Gallus gallus PTPN14, Protein tyrosine phosphatase non-receptor type 14 [F1NVR5]

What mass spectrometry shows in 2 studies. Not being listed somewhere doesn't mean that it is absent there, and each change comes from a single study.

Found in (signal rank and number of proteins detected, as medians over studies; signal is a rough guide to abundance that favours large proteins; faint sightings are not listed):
  DT40 cells	rank 3900 of 6100 (1 study)

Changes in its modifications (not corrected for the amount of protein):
  S646 phosphorylation (F1NVR5): chicken embryos (blastoderm) | diapause (cold storage at 16 °C for about a week) vs fresh | 1.5× higher (n=3)
  S646 phosphorylation (F1NVR5): chicken embryos (blastoderm) | 4 h incubation at 37.8 °C vs diapause | 1.4× lower (n=3)